# Protein kinase C gamma type (PRKCG) in Homo sapiens

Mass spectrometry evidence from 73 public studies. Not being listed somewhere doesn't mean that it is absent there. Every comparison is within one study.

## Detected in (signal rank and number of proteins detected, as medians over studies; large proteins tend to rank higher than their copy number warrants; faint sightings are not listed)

  Purkinje cells [#40 of 3400 (1 study)]
  entorhinal cortex [#170 of 4800 (1 study)]
  premotor cortex [#180 of 3700 (1 study)]
  hippocampus [#260 of 4100 (4 studies, 170 to 580)]
  cerebral cortex [#390 of 4600 (4 studies, 240 to 480)]
  temporal lobe [#370 of 3800 (1 study)]
  substantia nigra [#360 of 3200 (4 studies, 150 to 1100)]
  prefrontal cortex [#450 of 5000 (2 studies, 390 to 510)]
  temporal cortex [#490 of 4800 (2 studies, 340 to 650)]
  amygdala [#310 of 1700 (1 study)]
  dentate gyrus [#540 of 4900 (1 study)]
  CA1 region of hippocampus [#590 of 5300 (1 study)]
  cerebellum [#590 of 3700 (5 studies, 270 to 1400)]
  white matter [#560 of 3100 (4 studies, 240 to 930)]
  parietal cortex [#650 of 3700 (1 study)]
  middle temporal gyrus [#620 of 3200 (1 study)]
  perirhinal cortex [#840 of 4900 (1 study)]
  occipital cortex [#750 of 3800 (1 study)]
  frontal cortex [#820 of 3700 (5 studies, 170 to 2100)]
  iPSC-derived neural stem cells (Homo sapiens with Zika virus) [#540 of 1500 (1 study)]
  brain [#980 of 4700 (5 studies, 470 to 2600)]
  appendix [#690 of 2000 (1 study)]
  iPSC-derived neural stem cells [#620 of 1500 (1 study)]
  sensorimotor cortex [#960 of 3200 (1 study)]
  iPSC-derived neural stem cells (Homo sapiens with Dengue virus) [#690 of 1500 (1 study)]
  adrenal gland [#1200 of 3600 (1 study)]
  olfactory bulb [#1100 of 3000 (2 studies)]
  motor cortex [#1200 of 3000 (1 study)]
  HFFF-TERT fibroblasts (Homo sapiens with human cytomegalovirus) [#1800 of 5800 (1 study)]
  medulla oblongata [#1300 of 2900 (1 study)]
  hippocampal graft (Homo sapiens with Mus musculus) [#2200 of 7600 (1 study)]
  brainstem [#1600 of 4000 (1 study)]
  dorsolateral prefrontal cortex [#1500 of 2800 (1 study)]
  HPAC cells [#2000 of 4300 (2 studies, 1000 to 2900)]
  Calu-3 cells (Homo sapiens with Severe acute respiratory syndrome coronavirus 2) [#2700 of 7400 (1 study)]
  iPSC-derived neurons [#2800 of 7600 (2 studies, 130 to 5400)]
  tonsil [#1500 of 2200 (1 study)]
  OE33 cells [#2400 of 5500 (1 study)]
  induced neurons [#3000 of 7600 (1 study)]
  KM12SM cells [#3300 of 6700 (1 study)]
  iPSC-derived cardiomyocytes [#4300 of 11000 (1 study)]
  high-grade glioma [#2900 of 4600 (1 study)]
  iPSC-derived midbrain progenitor cells [#3800 of 6700 (1 study)]
  fibroblasts (Homo sapiens with human cytomegalovirus) [#4600 of 6600 (1 study)]
  iPSC-derived dopaminergic neurons [#6100 of 8800 (1 study)]

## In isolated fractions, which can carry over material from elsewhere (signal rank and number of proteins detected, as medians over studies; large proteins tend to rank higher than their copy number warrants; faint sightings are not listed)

  angular gyrus, sarkosyl-insoluble fraction [#26 of 7500 (1 study)]
  brain, sarkosyl-insoluble fraction [#38 of 2500 (1 study)]
  frontal cortex, sarkosyl-insoluble fraction [#73 of 2100 (1 study)]
  cerebral cortex, insoluble fraction [#58 of 1200 (1 study)]
  cerebral cortex, sarkosyl-insoluble fraction [#75 of 1800 (1 study)]
  hippocampus, extracellular matrix [#110 of 500 (1 study)]
  frontal cortex, extracellular matrix [#160 of 900 (1 study)]
  angular gyrus, Sarkosyl-soluble fraction [#370 of 4000 (1 study)]
  subventricular zone, extracellular matrix [#170 of 700 (1 study)]
  brain, extracellular matrix [#240 of 1200 (1 study)]
  brain white matter, myelin [#520 of 4600 (1 study)]
  cerebral cortex, synaptoneurosomes [#560 of 5400 (1 study)]
  cerebral cortex, microvessels [#1200 of 6100 (1 study)]

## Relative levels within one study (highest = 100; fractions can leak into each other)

  kidney cancer cell lines 100, thyroid cancer cells 83, bone cancer cell lines 49, pleura cancer cell lines 49, down to upper aerodigestive tract cancer cell lines 13
  HPAC cells 100, MIA PaCa-2 cells 9, SW1990 cells 3

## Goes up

  10-week cortical organoids differentiated from human induced pluripotent stem cells vs human induced pluripotent stem cells (UCLiOO017-A-1 line); cortical organoids (IDMA medium) vs undifferentiated iPSCs: quantified only in IDMA organoid (n=3)
  10-week cortical organoids differentiated from human induced pluripotent stem cells vs human induced pluripotent stem cells (UCLiOO017-A-1 line); cortical organoids (BrainPhys medium) vs undifferentiated iPSCs: quantified only in BrainPhys organoid (n=3)
  human neural stem cells differentiated in culture for 14 days vs human neural stem cells in culture; 14 days of differentiation (PBS) vs undifferentiated: 2.5-fold (n=3)
  patient-derived GNS166 glioma stem cells cultured as adherent neural stem cell cultures; 5 µM FRB44 vs untreated: quantified only in FRB44 (n=4)
  patient-derived GNS166 glioma stem cells cultured as adherent neural stem cell cultures; 5 µM FRB56 vs untreated: quantified only in FRB56 (n=4)
  H9 human embryonic stem cells differentiating into induced neurons by NGN2 induction; day 1 vs day 0 of neuronal differentiation: 1.4-fold (n=2)
  H9 human embryonic stem cells differentiating into induced neurons by NGN2 induction; day 4 vs day 0 of neuronal differentiation: 2.1-fold (n=2)
  H9 human embryonic stem cells differentiating into induced neurons by NGN2 induction; day 6 vs day 0 of neuronal differentiation: 2.3-fold (n=2)
  H9 human embryonic stem cells differentiating into induced neurons by NGN2 induction; day 8 vs day 0 of neuronal differentiation: 2-fold (n=2); this study has 3 more such comparisons
  human iPSC-derived cells carrying doxycycline-inducible NGN2, cultured feeder-free; day 7 of neuronal induction vs undifferentiated iPSCs: 6.4-fold (n=3)
  human iPSC-derived cells carrying doxycycline-inducible NGN2, cultured feeder-free; day 14 of neuronal induction vs undifferentiated iPSCs: 5.9-fold (n=3)
  human KOLF2.1J iPSCs differentiated into neurons in culture; day 7 of neuronal differentiation vs undifferentiated iPSCs: 5.1-fold (n=5)
  human KOLF2.1J iPSCs differentiated into neurons in culture; day 10 of neuronal differentiation vs undifferentiated iPSCs: 5.6-fold (n=5)
  human KOLF2.1J iPSCs differentiated into neurons in culture; day 14 of neuronal differentiation vs undifferentiated iPSCs: 4.6-fold (n=5)
  human KOLF2.1J iPSCs differentiated into neurons in culture; day 21 of neuronal differentiation vs undifferentiated iPSCs: 3.6-fold (n=5)
  human LUHMES cells differentiated towards neurons in culture; day 15 of differentiation vs day 0, wild type: quantified only in WT day 15 (n=3)
  human PaTu-8902 pancreatic cancer cells; 5 uM brequinar (24 h) vs DMSO: 1.4-fold (n=3)
  intact dorsal forebrain-enriched telencephalic organoids grown from human H9 embryonic stem cells; day 90 vs day 60: 1.3-fold (n=3)

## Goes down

  human OE33 oesophageal adenocarcinoma cells; radioresistant OE33R vs parental radiosensitive OE33P: 3.9-fold (n=4)
  human pluripotent stem cells differentiating into cerebral organoids; 4 days vs 0 min of differentiation: 2.8-fold (n=4)
  laser-microdissected grey matter of temporal cortex from human post-mortem brain; semantic dementia vs non-demented controls: 1.9-fold (n=22)
  laser-microdissected formalin-fixed post-mortem human brain tissue; MS chronic inactive lesion vs control white matter: 8.6-fold (n=3)

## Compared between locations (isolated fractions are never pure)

  Homo sapiens white matter; purified myelin vs white matter homogenate: 6.3-fold higher (n=2)

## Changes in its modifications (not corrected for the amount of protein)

  T655 phosphorylation (P05129): human pluripotent stem cells differentiating into cerebral organoids; 8 days vs 0 min of differentiation: 1.3-fold higher (n=4)